Title: Limk1 – LIM domain kinase 1, Rattus norvegicus

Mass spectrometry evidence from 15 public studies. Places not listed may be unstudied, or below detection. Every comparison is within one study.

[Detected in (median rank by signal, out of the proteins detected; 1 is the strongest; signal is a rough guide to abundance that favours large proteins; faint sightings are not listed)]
  cerebellar white matter — rank 1900 of 4900 (1 study)
  neurointermediate lobe of pituitary — rank 2800 of 7800 (1 study)
  spinal cord — rank 2600 of 5500 (4 studies, 1600 to 3200)
  medial prefrontal cortex — rank 3000 of 4500 (1 study)
  trigeminal ganglion — rank 3100 of 4800 (1 study)
  cerebellum molecular layer — rank 3300 of 5100 (1 study)
  INS-1 cells — rank 3500 of 5000 (1 study)
  NR8383 cells — rank 3800 of 6000 (1 study)
  frontal cortex — rank 4100 of 6700 (1 study)
  hippocampus — rank 5100 of 8900 (2 studies, 4900 to 5300)
  INS-1E cells — rank 6700 of 10000 (1 study)

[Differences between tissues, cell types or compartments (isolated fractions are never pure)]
  cytoplasm vs total lysate, in Rattus norvegicus INS-1E cells: 2.3× higher (n=3)

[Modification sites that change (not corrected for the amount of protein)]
  S298 phosphorylation (P53669): DNP vs untreated, in differentiated rat L6 myotubes: 2.9× lower (n=4)
  S298 phosphorylation (P53669): aripiprazole vs untreated, in differentiated rat L6 myotubes: 5.6× lower (n=4)